**Haptoglobin (HP) in Canis lupus**

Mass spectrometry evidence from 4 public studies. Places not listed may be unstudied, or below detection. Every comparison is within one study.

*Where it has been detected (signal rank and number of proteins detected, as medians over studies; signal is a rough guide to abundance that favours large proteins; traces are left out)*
* cerebrospinal fluid — no. 11 of 1000 (1 study)
* mammary gland stroma — no. 14 of 160 (1 study)
* mammary tumor — no. 71 of 2000 (1 study)

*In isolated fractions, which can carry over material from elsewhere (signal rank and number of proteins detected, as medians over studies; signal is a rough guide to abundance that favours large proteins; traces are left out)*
* cerebrospinal fluid, SEC fraction 5 — no. 12 of 1200 (1 study)
* cerebrospinal fluid, depleted of abundant proteins — no. 22 of 1100 (1 study)
* cerebrospinal fluid, extracellular vesicles — no. 29 of 1300 (1 study)
* cerebrospinal fluid, SEC fraction 4 — no. 54 of 1100 (1 study)
* blood serum, depleted of abundant proteins — no. 52 of 370 (1 study)

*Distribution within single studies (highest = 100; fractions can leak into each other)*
* fractions of cerebrospinal fluid: whole 100, SEC fraction 5 44, depleted of abundant proteins 31, extracellular vesicles 16, down to SEC fraction 4 10

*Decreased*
* albumin-depleted serum of dogs with precursor-targeted immune-mediated anemia; after splenectomy vs before splenectomy: 6.6-fold (n=4)
* laser-capture microdissected stroma of canine simple mammary carcinoma tissue; cancer-associated stroma vs matched normal stroma: 1.9-fold (n=14)

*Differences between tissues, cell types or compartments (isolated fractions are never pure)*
* pooled cerebrospinal fluid from dogs; SEC fraction 3 (EV-enriched) vs intact CSF: 5.1-fold lower (n=3)
* pooled cerebrospinal fluid from dogs; SEC fraction 3 vs SEC fraction 5: 3.5-fold lower (n=3)